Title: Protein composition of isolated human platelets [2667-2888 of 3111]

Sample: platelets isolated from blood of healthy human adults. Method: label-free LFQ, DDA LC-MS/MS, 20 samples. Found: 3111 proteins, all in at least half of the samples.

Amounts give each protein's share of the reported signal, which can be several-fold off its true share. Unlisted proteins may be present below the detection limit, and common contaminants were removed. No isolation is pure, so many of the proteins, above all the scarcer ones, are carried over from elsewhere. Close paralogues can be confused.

2667. [Pyruvate dehydrogenase [acetyl-transferring]]-phosphatase 1, mitochondrial (PDP1) [Q9P0J1] — 3.9 ppm, found in 17 of 20
2668. Peptidyl-prolyl cis-trans isomerase FKBP4 (FKBP4) [Q02790] — 3.9 ppm
2669. Phosphatidylinositol-3,5-bisphosphate 3-phosphatase MTMR2 (MTMR2) [Q13614] — 3.9 ppm, found in 15 of 20
2670. Deoxyribonuclease-1-like 1 (DNASE1L1) [P49184] — 3.8 ppm, found in 16 of 20
2671. Heterogeneous nuclear ribonucleoprotein D0 (HNRNPD) [Q14103] — 3.8 ppm, found in 14 of 20
2672. ATP-binding cassette sub-family D member 3 (ABCD3) [P28288] — 3.8 ppm
2673. RNA-binding protein 38 (RBM38/RBM24) [Q9H0Z9] — 3.8 ppm, found in 18 of 20
2674. Isopentenyl-diphosphate Delta-isomerase 1 (IDI1) [Q13907] — 3.8 ppm, found in 16 of 20
2675. DnaJ homolog subfamily C member 1 (DNAJC1) [Q96KC8] — 3.8 ppm, found in 14 of 20
2676. Protein PAXX (PAXX) [Q9BUH6] — 3.8 ppm, found in 19 of 20
2677. Protein transport protein Sec24B (SEC24B) [O95487] — 3.8 ppm, found in 19 of 20
2678. Sepiapterin reductase (SPR) [P35270] — 3.8 ppm, found in 19 of 20
2679. RalA-binding protein 1 (RALBP1) [Q15311] — 3.8 ppm, found in 19 of 20
2680. Sodium/calcium exchanger 3 (SLC8A3) [P57103] — 3.8 ppm
2681. Armadillo repeat-containing protein 10 (ARMC10) [Q8N2F6] — 3.8 ppm, found in 14 of 20
2682. CCR4-NOT transcription complex subunit 3 (CNOT3) [O75175] — 3.7 ppm, found in 12 of 20
2683. Alpha-1,3/1,6-mannosyltransferase ALG2 (ALG2) [Q9H553] — 3.7 ppm, found in 18 of 20
2684. Plasma alpha-L-fucosidase (FUCA2) [Q9BTY2] — 3.7 ppm, found in 16 of 20
2685. Centrosomal protein of 41 kDa (CEP41) [Q9BYV8] — 3.7 ppm, found in 15 of 20
2686. Gamma-glutamylaminecyclotransferase (GGACT) [Q9BVM4] — 3.7 ppm, found in 11 of 20
2687. Geranylgeranyl transferase type-2 subunit beta (RABGGTB) [P53611] — 3.7 ppm
2688. Tether containing UBX domain for GLUT4 (ASPSCR1) [Q9BZE9] — 3.7 ppm
2689. Protein IMPACT (IMPACT) [Q9P2X3] — 3.7 ppm
2690. Insulin-like growth factor-binding protein 2 (IGFBP2) [P18065] — 3.7 ppm, found in 13 of 20
2691. Vesicle transport protein USE1 (USE1) [Q9NZ43] — 3.7 ppm, found in 17 of 20
2692. Retinal rod rhodopsin-sensitive cGMP 3',5'-cyclic phosphodiesterase subunit delta (PDE6D) [O43924] — 3.7 ppm, found in 16 of 20
2693. RNA 3'-terminal phosphate cyclase (RTCA) [O00442] — 3.7 ppm, found in 11 of 20
2694. Cathepsin B (CTSB) [P07858] — 3.7 ppm, found in 19 of 20
2695. BRISC and BRCA1-A complex member 2 (BABAM2) [Q9NXR7] — 3.7 ppm, found in 17 of 20
2696. Ubiquilin-2 (UBQLN2) [Q9UHD9] — 3.7 ppm, found in 17 of 20
2697. Tissue alpha-L-fucosidase (FUCA1) [P04066] — 3.7 ppm, found in 12 of 20
2698. Quinone oxidoreductase PIG3 (TP53I3) [Q53FA7] — 3.6 ppm, found in 17 of 20
2699. Retinol dehydrogenase 13 (RDH13) [Q8NBN7] — 3.6 ppm, found in 16 of 20
2700. Angiotensinogen (AGT) [P01019] — 3.6 ppm, found in 17 of 20
2701. Electron transfer flavoprotein-ubiquinone oxidoreductase, mitochondrial (ETFDH) [Q16134] — 3.6 ppm, found in 17 of 20
2702. Kinesin light chain 4 (KLC4) [Q9NSK0] — 3.6 ppm, found in 19 of 20
2703. E3 ubiquitin-protein ligase TRIM4 (TRIM4) [Q9C037] — 3.6 ppm, found in 19 of 20
2704. Sigma non-opioid intracellular receptor 1 (SIGMAR1) [Q99720] — 3.6 ppm, found in 17 of 20
2705. 5-phosphohydroxy-L-lysine phospho-lyase (PHYKPL) [Q8IUZ5] — 3.6 ppm, found in 14 of 20
2706. Golgi-resident adenosine 3',5'-bisphosphate 3'-phosphatase (BPNT2) [Q9NX62] — 3.6 ppm, found in 19 of 20
2707. Biogenesis of lysosome-related organelles complex 1 subunit 2 (BLOC1S2) [Q6QNY1] — 3.6 ppm, found in 15 of 20
2708. FERM domain-containing protein 8 (FRMD8) [Q9BZ67] — 3.6 ppm
2709. E3 ubiquitin-protein ligase UBR2 (UBR2) [Q8IWV8] — 3.6 ppm
2710. Phosphopantothenoylcysteine decarboxylase (PPCDC) [Q96CD2] — 3.6 ppm, found in 13 of 20
2711. Mitochondrial import receptor subunit TOM40 homolog (TOMM40) [O96008] — 3.6 ppm, found in 16 of 20
2712. Fermitin family homolog 2 (FERMT2) [Q96AC1] — 3.6 ppm, found in 16 of 20
2713. Diacylglycerol kinase theta (DGKQ) [P52824] — 3.5 ppm, found in 15 of 20
2714. Small glutamine-rich tetratricopeptide repeat-containing protein beta (SGTB) [Q96EQ0] — 3.5 ppm, found in 15 of 20
2715. Translocation protein SEC63 homolog (SEC63) [Q9UGP8] — 3.5 ppm, found in 16 of 20
2716. D-glutamate cyclase, mitochondrial (DGLUCY) [Q7Z3D6] — 3.5 ppm, found in 16 of 20
2717. Protein phosphatase 1 regulatory subunit 3D (PPP1R3D) [O95685] — 3.5 ppm, found in 16 of 20
2718. WD repeat-containing protein 48 (WDR48) [Q8TAF3] — 3.5 ppm, found in 19 of 20
2719. Methylated-DNA--protein-cysteine methyltransferase (MGMT) [P16455] — 3.5 ppm, found in 17 of 20
2720. Cysteine protease ATG4B (ATG4B) [Q9Y4P1] — 3.5 ppm, found in 16 of 20
2721. Serine/threonine-protein phosphatase 2A 56 kDa regulatory subunit delta isoform (PPP2R5D) [Q14738] — 3.5 ppm, found in 15 of 20
2722. Ral GTPase-activating protein subunit alpha-2 (RALGAPA2) [Q2PPJ7] — 3.4 ppm, found in 18 of 20
2723. Small ribosomal subunit protein uS5 (RPS2) [P15880] — 3.4 ppm, found in 14 of 20
2724. NADPH:adrenodoxin oxidoreductase, mitochondrial (FDXR) [P22570] — 3.4 ppm, found in 19 of 20
2725. DISP complex protein LRCH3 (LRCH3) [Q96II8] — 3.4 ppm
2726. Thiamine-triphosphatase (THTPA) [Q9BU02] — 3.4 ppm
2727. Stimulator of interferon genes protein (STING1) [Q86WV6] — 3.4 ppm
2728. SHC-transforming protein 1 (SHC1) [P29353] — 3.4 ppm
2729. GrpE protein homolog 1, mitochondrial (GRPEL1) [Q9HAV7] — 3.4 ppm, found in 14 of 20
2730. Beta-1,4-galactosyltransferase 1 (B4GALT1) [P15291] — 3.4 ppm, found in 11 of 20
2731. Solute carrier family 66 member 2 (SLC66A2) [Q8N2U9] — 3.4 ppm, found in 18 of 20
2732. cGMP-dependent 3',5'-cyclic phosphodiesterase (PDE2A) [O00408] — 3.4 ppm, found in 17 of 20
2733. Trafficking protein particle complex subunit 13 (TRAPPC13) [A5PLN9] — 3.4 ppm
2734. Trafficking protein particle complex subunit 12 (TRAPPC12) [Q8WVT3] — 3.4 ppm, found in 16 of 20
2735. Outer mitochondrial transmembrane helix translocase (ATAD1) [Q8NBU5] — 3.4 ppm, found in 18 of 20
2736. Ubiquitin conjugation factor E4 B (UBE4B) [O95155] — 3.4 ppm, found in 18 of 20
2737. Protein FAM107B (FAM107B) [Q9H098] — 3.4 ppm, found in 18 of 20
2738. Stromal cell-derived factor 1 (CXCL12) [P48061] — 3.4 ppm, found in 11 of 20
2739. Kynurenine--oxoglutarate transaminase 3 (KYAT3) [Q6YP21] — 3.3 ppm, found in 14 of 20
2740. Acyl-coenzyme A thioesterase 8 (ACOT8) [O14734] — 3.3 ppm, found in 14 of 20
2741. Oxaloacetate tautomerase FAHD1, mitochondrial (FAHD1) [Q6P587] — 3.3 ppm, found in 15 of 20
2742. DnaJ homolog subfamily C member 8 (DNAJC8) [O75937] — 3.3 ppm, found in 18 of 20
2743. Nucleoside diphosphate kinase 3 (NME3) [Q13232] — 3.3 ppm, found in 17 of 20
2744. Bridge-like lipid transfer protein family member 2 (BLTP2) [Q14667] — 3.3 ppm, found in 17 of 20
2745. ATP synthase mitochondrial F1 complex assembly factor 1 (ATPAF1) [Q5TC12] — 3.3 ppm, found in 17 of 20
2746. cAMP-regulated phosphoprotein 19 (ARPP19) [P56211] — 3.3 ppm, found in 12 of 20
2747. Mitochondrial import inner membrane translocase subunit TIM50 (TIMM50) [Q3ZCQ8] — 3.3 ppm, found in 17 of 20
2748. RNA polymerase II-associated protein 3 (RPAP3) [Q9H6T3] — 3.3 ppm, found in 14 of 20
2749. WD repeat domain phosphoinositide-interacting protein 2 (WIPI2) [Q9Y4P8] — 3.3 ppm, found in 13 of 20
2750. Guanylate-binding protein 2 (GBP2) [P32456] — 3.3 ppm, found in 15 of 20
2751. Serine/threonine-protein kinase RIO3 (RIOK3) [O14730] — 3.3 ppm, found in 16 of 20
2752. Aldehyde dehydrogenase family 3 member A2 (ALDH3A2) [P51648] — 3.3 ppm, found in 12 of 20
2753. Caspase recruitment domain-containing protein 9 (CARD9) [Q9H257] — 3.3 ppm, found in 15 of 20
2754. C-terminal-binding protein 1 (CTBP1) [Q13363] — 3.3 ppm, found in 19 of 20
2755. Glutaryl-CoA dehydrogenase, mitochondrial (GCDH) [Q92947] — 3.2 ppm, found in 12 of 20
2756. Tubulin beta-2B chain (TUBB2B) [Q9BVA1] — 3.2 ppm, found in 11 of 20
2757. Hydroxysteroid dehydrogenase-like protein 2 (HSDL2) [Q6YN16] — 3.2 ppm, found in 15 of 20
2758. Mitochondrial import receptor subunit TOM34 (TOMM34) [Q15785] — 3.2 ppm, found in 14 of 20
2759. NADPH--cytochrome P450 reductase (POR) [P16435] — 3.2 ppm, found in 17 of 20
2760. OTU domain-containing protein 4 (OTUD4) [Q01804] — 3.2 ppm, found in 15 of 20
2761. Peptidyl-prolyl cis-trans isomerase H (PPIH) [O43447] — 3.2 ppm, found in 12 of 20
2762. BLOC-1-related complex subunit 7 (BORCS7) [Q96B45] — 3.2 ppm, found in 14 of 20
2763. Proteasome activator complex subunit 4 (PSME4) [Q14997] — 3.2 ppm, found in 18 of 20
2764. E3 ubiquitin-protein ligase RNF170 (RNF170) [Q96K19] — 3.2 ppm, found in 13 of 20
2765. Small ribosomal subunit protein eS17 (RPS17) [P08708] — 3.2 ppm, found in 12 of 20
2766. A-kinase anchor protein 10, mitochondrial (AKAP10) [O43572] — 3.2 ppm, found in 18 of 20
2767. N(4)-(beta-N-acetylglucosaminyl)-L-asparaginase (AGA) [P20933] — 3.2 ppm, found in 14 of 20
2768. Protein Shroom4 (SHROOM4) [Q9ULL8] — 3.2 ppm, found in 19 of 20
2769. Calpain-7 (CAPN7) [Q9Y6W3] — 3.2 ppm, found in 16 of 20
2770. Protein WWC3 (WWC3) [Q9ULE0] — 3.2 ppm, found in 12 of 20
2771. Lipid droplet-associated hydrolase (LDAH) [Q9H6V9] — 3.1 ppm, found in 18 of 20
2772. Elongation factor Ts, mitochondrial (TSFM) [P43897] — 3.1 ppm
2773. Spermidine synthase (SRM) [P19623] — 3.1 ppm, found in 13 of 20
2774. DnaJ homolog subfamily C member 16 (DNAJC16) [Q9Y2G8] — 3.1 ppm, found in 16 of 20
2775. Laminin subunit alpha-5 (LAMA5) [O15230] — 3.1 ppm, found in 19 of 20
2776. Rho GTPase-activating protein 15 (ARHGAP15) [Q53QZ3] — 3.1 ppm, found in 15 of 20
2777. Receptor expression-enhancing protein 4 (REEP4) [Q9H6H4] — 3.1 ppm, found in 11 of 20
2778. Suppressor of IKBKE 1 (SIKE1) [Q9BRV8] — 3.1 ppm, found in 16 of 20
2779. Long-chain fatty acid transport protein 3 (SLC27A3) [Q5K4L6] — 3.1 ppm, found in 17 of 20
2780. Filamin-B (FLNB) [O75369] — 3.1 ppm, found in 17 of 20
2781. COMM domain-containing protein 10 (COMMD10) [Q9Y6G5] — 3.1 ppm, found in 11 of 20
2782. Protein O-glucosyltransferase 3 (POGLUT3) [Q7Z4H8] — 3 ppm, found in 12 of 20
2783. Low-density lipoprotein receptor (LDLR) [P01130] — 3 ppm, found in 19 of 20
2784. Putative lipid scramblase CLPTM1 (CLPTM1) [O96005] — 3 ppm
2785. Divergent protein kinase domain 2A (DIPK2A) [Q8NDZ4] — 3 ppm, found in 16 of 20
2786. Insulin-like growth factor-binding protein 3 (IGFBP3) [P17936] — 3 ppm, found in 15 of 20
2787. Oxysterol-binding protein-related protein 3 (OSBPL3) [Q9H4L5] — 3 ppm, found in 14 of 20
2788. Cytosolic iron-sulfur assembly component 2B (CIAO2B) [Q9Y3D0] — 3 ppm, found in 13 of 20
2789. HCLS1-associated protein X-1 (HAX1) [O00165] — 3 ppm, found in 18 of 20
2790. Sorting nexin-18 (SNX18) [Q96RF0] — 3 ppm, found in 17 of 20
2791. Vesicle transport protein SEC20 (BNIP1) [Q12981] — 3 ppm, found in 17 of 20
2792. Endoribonuclease Dicer (DICER1) [Q9UPY3] — 3 ppm
2793. Deoxycytidine kinase (DCK) [P27707] — 3 ppm, found in 14 of 20
2794. Protein O-glucosyltransferase 1 (POGLUT1) [Q8NBL1] — 2.9 ppm, found in 19 of 20
2795. Protein O-GlcNAcase (OGA) [O60502] — 2.9 ppm, found in 17 of 20
2796. Serine/threonine-protein kinase ULK3 (ULK3) [Q6PHR2] — 2.9 ppm, found in 19 of 20
2797. DDB1- and CUL4-associated factor 11 (DCAF11) [Q8TEB1] — 2.9 ppm
2798. Phospholysine phosphohistidine inorganic pyrophosphate phosphatase (LHPP) [Q9H008] — 2.9 ppm, found in 13 of 20
2799. UDP-glucose 4-epimerase (GALE) [Q14376] — 2.9 ppm, found in 14 of 20
2800. WD repeat-containing protein 91 (WDR91) [A4D1P6] — 2.9 ppm, found in 17 of 20
2801. Opioid growth factor receptor-like protein 1 (OGFRL1) [Q5TC84] — 2.9 ppm, found in 19 of 20
2802. Guanine nucleotide-binding protein G(i) subunit alpha-3 (GNAI3) [P08754] — 2.9 ppm, found in 12 of 20
2803. 40-kDa huntingtin-associated protein (F8A1) [P23610] — 2.9 ppm, found in 14 of 20
2804. Protein 4.2 (EPB42) [P16452] — 2.9 ppm, found in 13 of 20
2805. F-box/LRR-repeat protein 20 (FBXL20) [Q96IG2] — 2.8 ppm, found in 17 of 20
2806. Peroxisomal biogenesis factor 19 (PEX19) [P40855] — 2.8 ppm
2807. Vacuolar fusion protein CCZ1 homolog (CCZ1/CCZ1B) [P86791] — 2.8 ppm, found in 12 of 20
2808. Tapasin-related protein (TAPBPL) [Q9BX59] — 2.8 ppm, found in 13 of 20
2809. Histone-lysine N-methyltransferase SMYD3 (SMYD3) [Q9H7B4] — 2.8 ppm, found in 14 of 20
2810. Motile sperm domain-containing protein 2 (MOSPD2) [Q8NHP6] — 2.8 ppm, found in 14 of 20
2811. Collagen alpha-2(IV) chain (COL4A2) [P08572] — 2.8 ppm, found in 19 of 20
2812. Mitochondrial chaperone BCS1 (BCS1L) [Q9Y276] — 2.8 ppm, found in 18 of 20
2813. Conserved oligomeric Golgi complex subunit 6 (COG6) [Q9Y2V7] — 2.8 ppm, found in 17 of 20
2814. Serine/threonine-protein kinase/endoribonuclease IRE1 (ERN1) [O75460] — 2.8 ppm, found in 12 of 20
2815. Rho guanine nucleotide exchange factor 6 (ARHGEF6) [Q15052] — 2.8 ppm, found in 14 of 20
2816. E3 ubiquitin-protein ligase UBR3 (UBR3) [Q6ZT12] — 2.8 ppm, found in 16 of 20
2817. Non-lysosomal glucosylceramidase (GBA2) [Q9HCG7] — 2.8 ppm, found in 16 of 20
2818. DDB1- and CUL4-associated factor 7 (DCAF7) [P61962] — 2.8 ppm, found in 10 of 20
2819. Tetraspanin-14 (TSPAN14) [Q8NG11] — 2.7 ppm, found in 11 of 20
2820. Catenin beta-1 (CTNNB1) [P35222] — 2.7 ppm, found in 14 of 20
2821. D-beta-hydroxybutyrate dehydrogenase, mitochondrial (BDH1) [Q02338] — 2.7 ppm, found in 17 of 20
2822. Diacylglycerol kinase zeta (DGKZ) [Q13574] — 2.7 ppm, found in 18 of 20
2823. Translation initiation factor eIF2B subunit delta (EIF2B4) [Q9UI10] — 2.7 ppm, found in 18 of 20
2824. Glutathione peroxidase 7 (GPX7) [Q96SL4] — 2.7 ppm, found in 17 of 20
2825. Constitutive coactivator of peroxisome proliferator-activated receptor gamma (FAM120B) [Q96EK7] — 2.7 ppm, found in 17 of 20
2826. DNA repair protein RAD50 (RAD50) [Q92878] — 2.7 ppm, found in 14 of 20
2827. ATP-binding cassette sub-family B member 10, mitochondrial (ABCB10) [Q9NRK6] — 2.7 ppm, found in 18 of 20
2828. Myeloid differentiation primary response protein MyD88 (MYD88) [Q99836] — 2.7 ppm, found in 19 of 20
2829. Enhancer of mRNA-decapping protein 3 (EDC3) [Q96F86] — 2.7 ppm, found in 13 of 20
2830. Complement C1s subcomponent (C1S) [P09871] — 2.7 ppm
2831. Plasma membrane calcium-transporting ATPase 1 (ATP2B1) [P20020] — 2.6 ppm, found in 19 of 20
2832. Medium-chain acyl-CoA ligase ACSF2, mitochondrial (ACSF2) [Q96CM8] — 2.6 ppm, found in 17 of 20
2833. Leucine-rich melanocyte differentiation-associated protein (LRMDA) [Q9H2I8] — 2.6 ppm, found in 14 of 20
2834. Cytosolic Fe-S cluster assembly factor NUBP1 (NUBP1) [P53384] — 2.6 ppm, found in 18 of 20
2835. ER membrane protein complex subunit 4 (EMC4) [Q5J8M3] — 2.6 ppm, found in 13 of 20
2836. NADH dehydrogenase [ubiquinone] 1 alpha subcomplex subunit 6 (NDUFA6) [P56556] — 2.6 ppm, found in 13 of 20
2837. Phospholipid-transporting ATPase IH (ATP11A) [P98196] — 2.6 ppm, found in 14 of 20
2838. Dedicator of cytokinesis protein 1 (DOCK1) [Q14185] — 2.6 ppm, found in 16 of 20
2839. Activating signal cointegrator 1 (TRIP4) [Q15650] — 2.6 ppm, found in 16 of 20
2840. Thymidine kinase 2, mitochondrial (TK2) [O00142] — 2.6 ppm, found in 12 of 20
2841. Mitochondrial import receptor subunit TOM40B (TOMM40L) [Q969M1] — 2.6 ppm, found in 12 of 20
2842. Reelin (RELN) [P78509] — 2.6 ppm, found in 16 of 20
2843. Uroporphyrinogen-III synthase (Mgu) [P10746] — 2.6 ppm, found in 15 of 20
2844. Stabilin-1 (STAB1) [Q9NY15] — 2.5 ppm, found in 13 of 20
2845. Disintegrin and metalloproteinase domain-containing protein 17 (ADAM17) [P78536] — 2.5 ppm, found in 17 of 20
2846. Epoxide hydrolase 1 (EPHX1) [P07099] — 2.5 ppm, found in 13 of 20
2847. Maleylacetoacetate isomerase (GSTZ1) [O43708] — 2.5 ppm, found in 15 of 20
2848. Proteasome subunit beta type-5 (PSMB5) [P28074] — 2.5 ppm, found in 11 of 20
2849. Bifunctional heparan sulfate N-deacetylase/N-sulfotransferase 1 (NDST1) [P52848] — 2.5 ppm, found in 16 of 20
2850. Delta(14)-sterol reductase LBR (LBR) [Q14739] — 2.5 ppm, found in 15 of 20
2851. Phosphatidylinositol 4-kinase beta (PI4KB) [Q9UBF8] — 2.5 ppm, found in 12 of 20
2852. Interstitial collagenase (MMP1) [P03956] — 2.5 ppm, found in 14 of 20
2853. Receptor expression-enhancing protein 3 (REEP3) [Q6NUK4] — 2.5 ppm, found in 12 of 20
2854. ATP-binding cassette sub-family C member 3 (ABCC3) [O15438] — 2.5 ppm, found in 18 of 20
2855. Aminoacylase-1 (ACY1) [Q03154] — 2.5 ppm, found in 14 of 20
2856. [Pyruvate dehydrogenase (acetyl-transferring)] kinase isozyme 2, mitochondrial (PDK2) [Q15119] — 2.5 ppm, found in 16 of 20
2857. Calsyntenin-1 (CLSTN1) [O94985] — 2.5 ppm, found in 17 of 20
2858. Fucose-1-phosphate guanylyltransferase (FPGT) [O14772] — 2.5 ppm, found in 19 of 20
2859. Rab-like protein 3 (RABL3) [Q5HYI8] — 2.4 ppm, found in 11 of 20
2860. TBC1 domain family member 1 (TBC1D1) [Q86TI0] — 2.4 ppm, found in 15 of 20
2861. GRIP and coiled-coil domain-containing protein 1 (GCC1) [Q96CN9] — 2.4 ppm, found in 18 of 20
2862. Coiled-coil and C2 domain-containing protein 1A (CC2D1A) [Q6P1N0] — 2.4 ppm, found in 16 of 20
2863. Complement decay-accelerating factor (CD55) [P08174] — 2.4 ppm, found in 12 of 20
2864. Sorting nexin-24 (SNX24) [Q9Y343] — 2.4 ppm, found in 15 of 20
2865. Malonyl-CoA decarboxylase, mitochondrial (MLYCD) [O95822] — 2.4 ppm, found in 13 of 20
2866. Alpha-1,6-mannosyl-glycoprotein 2-beta-N-acetylglucosaminyltransferase (MGAT2) [Q10469] — 2.4 ppm, found in 16 of 20
2867. Heterogeneous nuclear ribonucleoprotein H3 (HNRNPH3) [P31942] — 2.4 ppm, found in 17 of 20
2868. TBC1 domain family member 24 (TBC1D24) [Q9ULP9] — 2.4 ppm, found in 14 of 20
2869. Mitochondrial import inner membrane translocase subunit Tim13 (TIMM13) [Q9Y5L4] — 2.4 ppm, found in 11 of 20
2870. EKC/KEOPS complex subunit TP53RK (TP53RK) [Q96S44] — 2.4 ppm, found in 18 of 20
2871. Bisphosphoglycerate mutase (BPGM) [P07738] — 2.4 ppm, found in 14 of 20
2872. Putative monooxygenase p33MONOX (KIAA1191) [Q96A73] — 2.4 ppm, found in 16 of 20
2873. Selenide, water dikinase 2 (SEPHS2) [Q99611] — 2.4 ppm, found in 17 of 20
2874. Guanylate-binding protein 4 (GBP4) [Q96PP9] — 2.4 ppm, found in 12 of 20
2875. Spastin (SPAST) [Q9UBP0] — 2.4 ppm, found in 19 of 20
2876. Phosphatidylinositol-3,5-bisphosphate 3-phosphatase MTMR6 (MTMR6) [Q9Y217] — 2.3 ppm, found in 17 of 20
2877. Caspase-9 (CASP9) [P55211] — 2.3 ppm, found in 12 of 20
2878. Large ribosomal subunit protein mL46 (MRPL46) [Q9H2W6] — 2.3 ppm, found in 15 of 20
2879. Biogenesis of lysosome-related organelles complex 1 subunit 5 (BLOC1S5) [Q8TDH9] — 2.3 ppm, found in 14 of 20
2880. Actin, gamma-enteric smooth muscle (ACTG2/ACTA2) [P63267] — 2.3 ppm, found in 13 of 20
2881. Zinc finger protein-like 1 (ZFPL1) [O95159] — 2.3 ppm, found in 14 of 20
2882. TGF-beta-activated kinase 1 and MAP3K7-binding protein 2 (TAB2) [Q9NYJ8] — 2.3 ppm, found in 11 of 20
2883. Zinc finger FYVE domain-containing protein 1 (ZFYVE1) [Q9HBF4] — 2.3 ppm, found in 15 of 20
2884. 60S ribosomal export protein NMD3 (NMD3) [Q96D46] — 2.3 ppm
2885. Jupiter microtubule associated homolog 1 (JPT1) [Q9UK76] — 2.3 ppm, found in 13 of 20
2886. Ral guanine nucleotide dissociation stimulator-like 2 (RGL2) [O15211] — 2.3 ppm, found in 16 of 20
2887. E3 ubiquitin-protein ligase ARIH1 (ARIH1) [Q9Y4X5] — 2.3 ppm, found in 15 of 20
2888. Exocyst complex component 6 (EXOC6) [Q8TAG9] — 2.3 ppm